**Protein content of cultured human granulosa cells at atmospheric oxygen [1-339 of 3399]**

Granulosa cells line the ovarian follicle and produce sex steroids. After ovulation induction they luteinize and make mainly progesterone. These cells were collected from follicular fluid during in-vitro fertilization or oocyte cryopreservation, in patients treated for male-factor infertility, and were pooled across patients. The pooled cells were then cultured for four days under ordinary atmospheric oxygen.

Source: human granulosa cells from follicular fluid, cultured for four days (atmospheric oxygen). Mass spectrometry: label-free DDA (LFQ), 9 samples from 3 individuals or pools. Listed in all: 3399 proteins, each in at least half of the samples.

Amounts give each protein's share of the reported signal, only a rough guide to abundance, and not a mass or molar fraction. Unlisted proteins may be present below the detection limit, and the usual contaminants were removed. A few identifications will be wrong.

rank	gene name	name	share (%)	detected in
1	ACTG1	Actin, cytoplasmic 2	1.8	9/9
2	VIM	Vimentin	1.1	9/9
3	H2BC15	Histone H2B type 1-N	1	9/9
4	GAPDH	Glyceraldehyde-3-phosphate dehydrogenase	1	9/9
5	H2AC14/H2AC12/H2AC7/…	Histone H2A type 1-J	0.92	9/9
6	HSPA5	Endoplasmic reticulum chaperone BiP	0.75	9/9
7	SCARB1	Scavenger receptor class B member 1	0.74	9/9
8	HSD3B2/HSD3B1	3 beta-hydroxysteroid dehydrogenase/Delta 5-->4-isomerase type 2	0.73	9/9
9	ACTA2/ACTG2	Actin, aortic smooth muscle	0.73	9/9
10	CYP11A1	Cholesterol side-chain cleavage enzyme, mitochondrial	0.72	9/9
11	TMSB10	Thymosin beta-10	0.66	9/9
12	H4C1	Histone H4	0.64	9/9
13	EEF1A1/EEF1A1P5	Elongation factor 1-alpha 1	0.6	9/9
14	PPIB	Peptidyl-prolyl cis-trans isomerase B	0.59	9/9
15	HSP90B1	Endoplasmin	0.58	9/9
16	ENO1	Alpha-enolase	0.58	9/9
17	TXN	Thioredoxin	0.57	9/9
18	TUBA1B	Tubulin alpha-1B chain	0.55	9/9
19	DHCR24	Delta(24)-sterol reductase	0.54	9/9
20	P4HB	Protein disulfide-isomerase	0.51	9/9
21	PGK1	Phosphoglycerate kinase 1	0.46	9/9
22	HSPE1	10 kDa heat shock protein, mitochondrial	0.44	9/9
23	PKM	Pyruvate kinase PKM	0.44	9/9
24	PDIA3	Protein disulfide-isomerase A3	0.44	9/9
25	MDH2	Malate dehydrogenase, mitochondrial	0.43	9/9
26	LDHA	L-lactate dehydrogenase A chain	0.43	9/9
27	HSP90AB1	Heat shock protein HSP 90-beta	0.41	9/9
28	TPI1	Triosephosphate isomerase	0.4	9/9
29	HSPD1	60 kDa heat shock protein, mitochondrial	0.4	9/9
30	H1-2	Histone H1.2	0.39	9/9
31	PRDX1	Peroxiredoxin-1	0.38	9/9
32	HSPA9	Stress-70 protein, mitochondrial	0.38	9/9
33	ANXA2/ANXA2P2	Annexin A2	0.38	9/9
34	PFN1	Profilin-1	0.37	9/9
35	ATP5F1B	ATP synthase F(1) complex subunit beta, mitochondrial	0.36	9/9
36	CALR	Calreticulin	0.36	9/9
37	RPS27A/UBC	Ubiquitin-ribosomal protein eS31 fusion protein	0.34	9/9
38	EPHX1	Epoxide hydrolase 1	0.34	9/9
39	ALDOA	Fructose-bisphosphate aldolase A	0.34	9/9
40	PDIA6	Protein disulfide-isomerase A6	0.33	9/9
41	PPIA	Peptidyl-prolyl cis-trans isomerase A	0.33	9/9
42	ATP5F1A	ATP synthase F(1) complex subunit alpha, mitochondrial	0.33	9/9
43	RBP1	Retinol-binding protein 1	0.32	9/9
44	H3C15	Histone H3.2	0.32	9/9
45	RDX	Radixin	0.31	9/9
46	PGRMC1	Membrane-associated progesterone receptor component 1	0.31	9/9
47	TUBB4B	Tubulin beta-4B chain	0.31	9/9
48	FDX1	Adrenodoxin, mitochondrial	0.31	9/9
49	RPLP2	Large ribosomal subunit protein P2	0.29	9/9
50	ANXA5	Annexin A5	0.29	9/9
51	PGAM1	Phosphoglycerate mutase 1	0.28	9/9
52	SLC25A6	ADP/ATP translocase 3	0.28	9/9
53	HSPA8	Heat shock cognate 71 kDa protein	0.28	9/9
54	PRDX3	Thioredoxin-dependent peroxide reductase, mitochondrial	0.28	9/9
55	HNRNPA2B1	Heterogeneous nuclear ribonucleoproteins A2/B1	0.28	9/9
56	YWHAE	14-3-3 protein epsilon	0.27	9/9
57	ANXA6	Annexin A6	0.27	9/9
58	CYB5R3	NADH-cytochrome b5 reductase 3	0.27	9/9
59	GSTA1/GSTA2	Glutathione S-transferase A1	0.26	9/9
60	S100A6	Protein S100-A6	0.25	9/9
61	CFL1	Cofilin-1	0.25	9/9
62	YWHAZ	14-3-3 protein zeta/delta	0.24	9/9
63	C1QBP	Complement component 1 Q subcomponent-binding protein, mitochondrial	0.24	9/9
64	MYL6	Myosin light chain 6	0.24	9/9
65	RPLP1	Large ribosomal subunit protein P1	0.24	9/9
66	TUFM	Elongation factor Tu, mitochondrial	0.23	9/9
67	SERPINH1	Serpin H1	0.23	9/9
68	CTSD	Cathepsin D	0.22	9/9
69	TUBB2B	Tubulin beta-2B chain	0.22	9/9
70	MYH9	Myosin-9	0.21	9/9
71	MIF	Macrophage migration inhibitory factor	0.21	9/9
72	LDHB	L-lactate dehydrogenase B chain	0.2	9/9
73	HSP90AA1	Heat shock protein HSP 90-alpha	0.2	9/9
74	PRDX2	Peroxiredoxin-2	0.2	9/9
75	CANX	Calnexin	0.2	9/9
76	GSTP1	Glutathione S-transferase P	0.2	9/9
77	TMSB4X	Thymosin beta-4	0.19	9/9
78	RCN1	Reticulocalbin-1	0.19	9/9
79	CKAP4	Cytoskeleton-associated protein 4	0.18	9/9
80	PLOD2	Procollagen-lysine,2-oxoglutarate 5-dioxygenase 2	0.18	9/9
81	NPM1	Nucleophosmin	0.18	9/9
82	FDXR	NADPH:adrenodoxin oxidoreductase, mitochondrial	0.17	9/9
83	TXNDC5	Thioredoxin domain-containing protein 5	0.17	9/9
84	ACTN4	Alpha-actinin-4	0.17	9/9
85	CS	Citrate synthase, mitochondrial	0.17	9/9
86	ALDH3A2	Aldehyde dehydrogenase family 3 member A2	0.17	9/9
87	GPI	Glucose-6-phosphate isomerase	0.17	9/9
88	TCAF1	TRPM8 channel-associated factor 1	0.17	9/9
89	PRDX4	Peroxiredoxin-4	0.17	9/9
90	FOCAD	Focadhesin	0.17	7/9
91	CALM3/CALM2/CALM1	Calmodulin-3	0.17	9/9
92	TUBB	Tubulin beta chain	0.16	9/9
93	VDAC1	Non-selective voltage-gated ion channel VDAC1	0.16	9/9
94	EEF1B2	Elongation factor 1-beta	0.16	9/9
95	TPM3	Tropomyosin 3	0.16	9/9
96	CLIC1	Chloride intracellular channel protein 1	0.16	9/9
97	CYP19A1	Aromatase	0.16	9/9
98	HNRNPK	Heterogeneous nuclear ribonucleoprotein K	0.16	9/9
99	DPYSL3	Dihydropyrimidinase-related protein 3	0.16	9/9
100	RTN4	Reticulon-4	0.16	9/9
101	EEF2	Elongation factor 2	0.16	9/9
102	CTSB	Cathepsin B	0.16	9/9
103	RPN1	Dolichyl-diphosphooligosaccharide--protein glycosyltransferase subunit 1	0.16	9/9
104	BANF1	Barrier-to-autointegration factor	0.15	9/9
105	UBA1	Ubiquitin-like modifier-activating enzyme 1	0.15	9/9
106	GJA1	Gap junction alpha-1 protein	0.15	9/9
107	FLNB	Filamin-B	0.15	9/9
108	GANAB	Neutral alpha-glucosidase AB	0.15	9/9
109	ACADVL	Very long-chain specific acyl-CoA dehydrogenase, mitochondrial	0.15	9/9
110	FASN	Fatty acid synthase	0.15	9/9
111	PSAP	Prosaposin	0.14	9/9
112	FSCN1	Fascin	0.14	9/9
113	GNB1	Guanine nucleotide-binding protein G(I)/G(S)/G(T) subunit beta-1	0.14	9/9
114	H1-5	Histone H1.5	0.14	9/9
115	FKBP2	Peptidyl-prolyl cis-trans isomerase FKBP2	0.14	9/9
116	RAB1A	Ras-related protein Rab-1A	0.14	9/9
117	PRKCSH	Glucosidase 2 subunit beta	0.14	9/9
118	HNRNPD	Heterogeneous nuclear ribonucleoprotein D0	0.13	9/9
119	ALDOC	Fructose-bisphosphate aldolase C	0.13	9/9
120	SLC25A3	Solute carrier family 25 member 3	0.13	9/9
121	RPLP0/RPLP0P6	Large ribosomal subunit protein uL10	0.13	9/9
122	EEF1D	Elongation factor 1-delta	0.13	9/9
123	PRDX5	Peroxiredoxin-5, mitochondrial	0.13	9/9
124	IMMT	MICOS complex subunit MIC60	0.13	9/9
125	LMNA	Prelamin-A/C	0.13	9/9
126	RPS5	Small ribosomal subunit protein uS7	0.13	9/9
127	MT-CO2	Cytochrome c oxidase subunit 2	0.13	9/9
128	TAGLN2	Transgelin-2	0.13	9/9
129	LRRC59	Leucine-rich repeat-containing protein 59	0.13	9/9
130	RPS25	Small ribosomal subunit protein eS25	0.12	9/9
131	RPL27A	Large ribosomal subunit protein uL15	0.12	9/9
132	REEP6	Receptor expression-enhancing protein 6	0.12	9/9
133	TMED9	Transmembrane emp24 domain-containing protein 9	0.12	9/9
134	GLO1	Lactoylglutathione lyase	0.12	9/9
135	DECR1	2,4-dienoyl-CoA reductase [(3E)-enoyl-CoA-producing], mitochondrial	0.12	9/9
136	CLTC	Clathrin heavy chain 1	0.12	9/9
137	HNRNPC	Heterogeneous nuclear ribonucleoproteins C1/C2	0.12	9/9
138	PHB1	Prohibitin 1	0.12	9/9
139	SOD1	Superoxide dismutase [Cu-Zn]	0.12	9/9
140	YWHAG	14-3-3 protein gamma	0.12	9/9
141	PSMA4	Proteasome subunit alpha type-4	0.12	9/9
142	VCP	Transitional endoplasmic reticulum ATPase	0.12	9/9
143	HNRNPU	Heterogeneous nuclear ribonucleoprotein U	0.12	9/9
144	KRT8	Keratin, type II cytoskeletal 8	0.12	9/9
145	VAPA	Vesicle-associated membrane protein-associated protein A	0.12	9/9
146	ACSL4	Long-chain-fatty-acid--CoA ligase 4	0.12	9/9
147	RPL18	Large ribosomal subunit protein eL18	0.11	9/9
148	FLNA	Filamin-A	0.11	9/9
149	IGFBP7	Insulin-like growth factor-binding protein 7	0.11	9/9
150	VDAC2	Non-selective voltage-gated ion channel VDAC2	0.11	9/9
151	CYB5A	Cytochrome b5	0.11	9/9
152	RAB2A	Ras-related protein Rab-2A	0.11	9/9
153	SCP2	Sterol carrier protein 2	0.11	9/9
154	RPL13A	Large ribosomal subunit protein uL13	0.11	9/9
155	LGALS1	Galectin-1	0.11	9/9
156	HSPB1	Heat shock protein beta-1	0.11	9/9
157	PHB2	Prohibitin-2	0.11	9/9
158	GOT2	Aspartate aminotransferase, mitochondrial	0.11	9/9
159	EIF5A/EIF5AL1	Eukaryotic translation initiation factor 5A-1	0.11	9/9
160	ATP5PO	ATP synthase peripheral stalk subunit OSCP, mitochondrial	0.11	9/9
161	RPS13	Small ribosomal subunit protein uS15	0.11	9/9
162	UCHL1	Ubiquitin carboxyl-terminal hydrolase isozyme L1	0.11	9/9
163	RAP1B/RAP1BL	Ras-related protein Rap-1b	0.11	9/9
164	RPL6	Large ribosomal subunit protein eL6	0.11	9/9
165	STIP1	Stress-induced-phosphoprotein 1	0.11	9/9
166	MGST1	Microsomal glutathione S-transferase 1	0.11	9/9
167	GNB2	Guanine nucleotide-binding protein G(I)/G(S)/G(T) subunit beta-2	0.1	9/9
168	YWHAB	14-3-3 protein beta/alpha	0.1	9/9
169	H2AZ2/H2AZ1	Histone H2A.V	0.1	9/9
170	YWHAQ	14-3-3 protein theta	0.1	9/9
171	HSPA1B/HSPA1A	Heat shock 70 kDa protein 1B	0.1	9/9
172	NAMPT	Nicotinamide phosphoribosyltransferase	0.1	9/9
173	PARK7	Parkinson disease protein 7	0.1	9/9
174	ITGB1	Integrin beta-1	0.1	9/9
175	PDIA4	Protein disulfide-isomerase A4	0.1	9/9
176	RPS3A	Small ribosomal subunit protein eS1	0.1	9/9
177	RPL12	Large ribosomal subunit protein uL11	0.1	9/9
178	SOD2	Superoxide dismutase [Mn], mitochondrial	0.1	9/9
179	HSD11B1	11-beta-hydroxysteroid dehydrogenase 1	0.099	9/9
180	SCAMP1	Secretory carrier-associated membrane protein 1	0.099	9/9
181	RPL11	Large ribosomal subunit protein uL5	0.097	9/9
182	INHA	Inhibin alpha chain	0.097	9/9
183	CAPZA1	F-actin-capping protein subunit alpha-1	0.096	9/9
184	RAB11B	Ras-related protein Rab-11B	0.096	9/9
185	EZR	Ezrin	0.096	9/9
186	APOE	Apolipoprotein E	0.095	9/9
187	CCT8	T-complex protein 1 subunit theta	0.095	9/9
188	HLA-A	HLA class I histocompatibility antigen, A alpha chain	0.095	9/9
189	SND1	Staphylococcal nuclease domain-containing protein 1	0.095	9/9
190	BSG	Basigin	0.094	9/9
191	RPSA	Small ribosomal subunit protein uS2	0.094	9/9
192	ECH1	Delta(3,5)-Delta(2,4)-dienoyl-CoA isomerase, mitochondrial	0.093	9/9
193	RPL4	Large ribosomal subunit protein uL4	0.093	9/9
194	RPS9	Small ribosomal subunit protein uS4	0.093	9/9
195	VAT1	Synaptic vesicle membrane protein VAT-1 homolog	0.093	9/9
196	ME2	NAD-dependent malic enzyme, mitochondrial	0.093	9/9
197	B2M	Beta-2-microglobulin	0.092	9/9
198	ATP1A1	Sodium/potassium-transporting ATPase subunit alpha-1	0.092	9/9
199	SFPQ	Splicing factor, proline- and glutamine-rich	0.092	9/9
200	TKT	Transketolase	0.091	9/9
201	EEF1G	Elongation factor 1-gamma	0.091	9/9
202	FDPS	Farnesyl pyrophosphate synthase	0.091	9/9
203	HSD17B10	3-hydroxyacyl-CoA dehydrogenase type-2	0.09	9/9
204	HYOU1	Hypoxia up-regulated protein 1	0.09	9/9
205	DDOST	Dolichyl-diphosphooligosaccharide--protein glycosyltransferase 48 kDa subunit	0.09	9/9
206	CAP1	Adenylyl cyclase-associated protein 1	0.089	9/9
207	CACNA2D1	Voltage-dependent calcium channel subunit alpha-2/delta-1	0.089	9/9
208	MDH1	Malate dehydrogenase, cytoplasmic	0.089	9/9
209	SFN	14-3-3 protein sigma	0.088	9/9
210	CALU	Calumenin	0.088	9/9
211	HADHB	Trifunctional enzyme subunit beta, mitochondrial	0.088	9/9
212	PRDX6	Peroxiredoxin-6	0.087	9/9
213	MACROH2A1	Core histone macro-H2A.1	0.087	9/9
214	RPL7A	Large ribosomal subunit protein eL8	0.087	9/9
215	DLST	Dihydrolipoyllysine-residue succinyltransferase component of 2-oxoglutarate dehydrogenase complex, mitochondrial	0.087	9/9
216	FAM162A	Protein FAM162A	0.087	9/9
217	HNRNPDL	Heterogeneous nuclear ribonucleoprotein D-like	0.087	9/9
218	RPN2	Dolichyl-diphosphooligosaccharide--protein glycosyltransferase subunit 2	0.087	9/9
219	UQCRC2	Cytochrome b-c1 complex subunit 2, mitochondrial	0.086	9/9
220	KRT18	Keratin, type I cytoskeletal 18	0.086	9/9
221	S100A13	Protein S100-A13	0.086	9/9
222	PREP	Prolyl endopeptidase	0.086	9/9
223	HSDL2	Hydroxysteroid dehydrogenase-like protein 2	0.086	9/9
224	TMED10	Transmembrane emp24 domain-containing protein 10	0.085	9/9
225	TPT1	Translationally-controlled tumor protein	0.085	9/9
226	RPL31	Large ribosomal subunit protein eL31	0.085	9/9
227	CD59	CD59 glycoprotein	0.085	9/9
228	PTBP1	Polypyrimidine tract-binding protein 1	0.085	9/9
229	ITGA5	Integrin alpha-5	0.085	9/9
230	ARF1/ARF3	ADP-ribosylation factor 1	0.084	9/9
231	TLN1	Talin-1	0.084	9/9
232	CA1	Carbonic anhydrase 1	0.084	9/9
233	ATP5PB	ATP synthase peripheral stalk subunit b, mitochondrial	0.084	9/9
234	RPS26/RPS26P11	Small ribosomal subunit protein eS26	0.083	9/9
235	TFRC	Transferrin receptor protein 1	0.083	9/9
236	S100A10	Protein S100-A10	0.083	9/9
237	PLIN3	Perilipin-3	0.083	9/9
238	RPS12	Small ribosomal subunit protein eS12	0.083	9/9
239	BCAP31	B-cell receptor-associated protein 31	0.083	9/9
240	HNRNPH1	Heterogeneous nuclear ribonucleoprotein H	0.082	9/9
241	RPS19	Small ribosomal subunit protein eS19	0.082	9/9
242	COX4I1	Cytochrome c oxidase subunit 4 isoform 1, mitochondrial	0.082	9/9
243	CCT6A	T-complex protein 1 subunit zeta	0.082	9/9
244	S100A9	Protein S100-A9	0.082	9/9
245	GDI2	Rab GDP dissociation inhibitor beta	0.082	9/9
246	APMAP	Adipocyte plasma membrane-associated protein	0.081	9/9
247	RPS4X/RPS4Y2	Small ribosomal subunit protein eS4, X isoform	0.081	9/9
248	RPL7	Large ribosomal subunit protein uL30	0.081	9/9
249	MAP4	Microtubule-associated protein 4	0.081	9/9
250	ITGA6	Integrin alpha-6	0.081	9/9
251	TPM4	Tropomyosin alpha-4 chain	0.08	9/9
252	ATP5F1D	ATP synthase F(1) complex subunit delta, mitochondrial	0.08	9/9
253	ACO2	Aconitate hydratase, mitochondrial	0.08	9/9
254	SET/SETSIP	Protein SET	0.08	9/9
255	COX5A	Cytochrome c oxidase subunit 5A, mitochondrial	0.079	9/9
256	LMAN1	Protein ERGIC-53	0.079	9/9
257	SFXN3	Sideroflexin-3	0.078	9/9
258	PLIN2	Perilipin-2	0.078	9/9
259	RPL15	Large ribosomal subunit protein eL15	0.078	9/9
260	IDH1	Isocitrate dehydrogenase [NADP] cytoplasmic	0.078	9/9
261	CCT2	T-complex protein 1 subunit beta	0.078	9/9
262	ACTBL2	Beta-actin-like protein 2	0.077	9/9
263	HMGB1/HMGB1P1	High mobility group protein B1	0.077	9/9
264	SRSF2	Serine/arginine-rich splicing factor 2	0.077	9/9
265	HNRNPR	Heterogeneous nuclear ribonucleoprotein R	0.077	9/9
266	RPS6	Small ribosomal subunit protein eS6	0.077	9/9
267	KTN1	Kinectin	0.077	9/9
268	ERMP1	Endoplasmic reticulum metallopeptidase 1	0.077	9/9
269	COX5B	Cytochrome c oxidase subunit 5B, mitochondrial	0.076	9/9
270	LONP1	Lon protease homolog, mitochondrial	0.076	9/9
271	ATP1B3	Sodium/potassium-transporting ATPase subunit beta-3	0.076	9/9
272	RPL10A	Large ribosomal subunit protein uL1	0.076	9/9
273	RNH1	Ribonuclease inhibitor	0.076	9/9
274	ERH	Enhancer of rudimentary homolog	0.076	9/9
275	SPTAN1	Spectrin alpha chain, non-erythrocytic 1	0.076	9/9
276	UQCRC1	Cytochrome b-c1 complex subunit 1, mitochondrial	0.076	9/9
277	HADHA	Trifunctional enzyme subunit alpha, mitochondrial	0.076	9/9
278	ECHS1	Enoyl-CoA hydratase, mitochondrial	0.076	9/9
279	PGD	6-phosphogluconate dehydrogenase, decarboxylating	0.076	9/9
280	CSTB	Cystatin-B	0.076	9/9
281	UGP2	UTP--glucose-1-phosphate uridylyltransferase	0.076	9/9
282	NCL	Nucleolin	0.076	9/9
283	ATP5PD	ATP synthase peripheral stalk subunit d, mitochondrial	0.075	9/9
284	G6PD	Glucose-6-phosphate 1-dehydrogenase	0.075	9/9
285	WDR1	WD repeat-containing protein 1	0.074	9/9
286	IQGAP1	Ras GTPase-activating-like protein IQGAP1	0.074	9/9
287	RPS2	Small ribosomal subunit protein uS5	0.074	9/9
288	PLEC	Plectin	0.072	9/9
289	RPL19	Large ribosomal subunit protein eL19	0.072	9/9
290	CCT3	T-complex protein 1 subunit gamma	0.072	9/9
291	RAB6A	Ras-related protein Rab-6A	0.072	9/9
292	SEC61B	Protein transport protein Sec61 subunit beta	0.072	9/9
293	CTNNA1	Catenin alpha-1	0.072	9/9
294	CCT4	T-complex protein 1 subunit delta	0.071	9/9
295	HNRNPA1/HNRNPA1L2	Heterogeneous nuclear ribonucleoprotein A1	0.071	9/9
296	RPS20	Small ribosomal subunit protein uS10	0.071	9/9
297	SPARC	SPARC	0.07	9/9
298	ATP5IF1	ATPase inhibitor, mitochondrial	0.07	9/9
299	RPS18	Small ribosomal subunit protein uS13	0.07	9/9
300	ERP29	Endoplasmic reticulum resident protein 29	0.07	9/9
301	RPL13	Large ribosomal subunit protein eL13	0.07	9/9
302	AK3	GTP:AMP phosphotransferase AK3, mitochondrial	0.07	9/9
303	DHCR7	7-dehydrocholesterol reductase	0.07	9/9
304	RAN	GTP-binding nuclear protein Ran	0.069	9/9
305	LAMP2	Lysosome-associated membrane glycoprotein 2	0.069	9/9
306	CD47	Leukocyte surface antigen CD47	0.069	9/9
307	TCP1	T-complex protein 1 subunit alpha	0.069	9/9
308	MCFD2	Multiple coagulation factor deficiency protein 2	0.069	9/9
309	RPS7	Small ribosomal subunit protein eS7	0.069	9/9
310	RPL22	Large ribosomal subunit protein eL22	0.068	9/9
311	RPS10	Small ribosomal subunit protein eS10	0.068	9/9
312	HDHD5	Haloacid dehalogenase-like hydrolase domain-containing 5	0.068	9/9
313	S100A11	Protein S100-A11	0.068	9/9
314	PCBD1	Pterin-4-alpha-carbinolamine dehydratase	0.067	9/9
315	FTH1	Ferritin heavy chain	0.067	9/9
316	HNRNPM	Heterogeneous nuclear ribonucleoprotein M	0.067	9/9
317	NME2/NME2P1	Nucleoside diphosphate kinase B	0.067	9/9
318	PCBP1	Poly(rC)-binding protein 1	0.067	9/9
319	AIFM1	Apoptosis-inducing factor 1, mitochondrial	0.066	9/9
320	RPL17	Large ribosomal subunit protein uL22	0.066	9/9
321	PDHB	Pyruvate dehydrogenase E1 component subunit beta, mitochondrial	0.066	9/9
322	NAP1L1	Nucleosome assembly protein 1-like 1	0.066	9/9
323	NCLN	BOS complex subunit NCLN	0.065	9/9
324	HK1	Hexokinase-1	0.065	9/9
325	FH	Fumarate hydratase, mitochondrial	0.065	9/9
326	RPL23	Large ribosomal subunit protein uL14	0.065	9/9
327	ETFB	Electron transfer flavoprotein subunit beta	0.065	9/9
328	S100A8	Protein S100-A8	0.065	9/9
329	PABPC1	Polyadenylate-binding protein 1	0.065	9/9
330	RPS8	Small ribosomal subunit protein eS8	0.064	9/9
331	RPL3	Large ribosomal subunit protein uL3	0.064	9/9
332	RPS28	Small ribosomal subunit protein eS28	0.064	9/9
333	ATP2B4	Plasma membrane calcium-transporting ATPase 4	0.064	9/9
334	RPS15A	Small ribosomal subunit protein uS8	0.064	9/9
335	EIF4A1	Eukaryotic initiation factor 4A-I	0.063	9/9
336	ACAA2	3-ketoacyl-CoA thiolase, mitochondrial	0.063	9/9
337	TRIM4	E3 ubiquitin-protein ligase TRIM4	0.063	9/9
338	RPS3	Small ribosomal subunit protein uS3	0.063	9/9
339	PSMC3	26S proteasome regulatory subunit 6A	0.063	9/9

Besides cytoskeletal, glycolytic and chaperone proteins, the steroidogenic machinery ranks high. This includes the HDL cholesterol receptor SCARB1, the side-chain cleavage enzyme CYP11A1 with its electron donor adrenodoxin (FDX1), 3-beta-hydroxysteroid dehydrogenase and PGRMC1, along with the cholesterol-synthesis enzyme DHCR24. That profile fits luteinized, progesterone-producing cells. The values are each protein's share of the total protein signal, not absolute amounts. The cells come from three pools of patient material, so the replicates are repeats from pooled preparations and not independent individuals, and some differences between preparations are expected.